Bos taurus TBCE, Tubulin-specific chaperone E [Q32KS0]

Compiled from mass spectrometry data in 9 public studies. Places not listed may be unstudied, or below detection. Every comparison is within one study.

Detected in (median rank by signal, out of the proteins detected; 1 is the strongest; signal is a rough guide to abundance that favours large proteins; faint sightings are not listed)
- oocytes — rank 240 of 840 (1 study)
- 8-12 cell embryo — rank 440 of 1600 (1 study)
- myoblasts — rank 870 of 4800 (1 study)
- embryo — rank 560 of 1700 (1 study)
- granulosa cells — rank 910 of 4100 (1 study)
- 4-6 cell embryo — rank 670 of 1600 (1 study)
- blastocyst — rank 1100 of 2000 (1 study)
- MDBK cells — rank 1500 of 3100 (1 study)
- arcuate nucleus — rank 1800 of 4300 (1 study)
- MDBK cells (Bos taurus with Caprine alphaherpesvirus 1) — rank 1600 of 3100 (1 study)
- kidney — rank 2500 of 5200 (1 study)
- testis — rank 3000 of 4400 (1 study)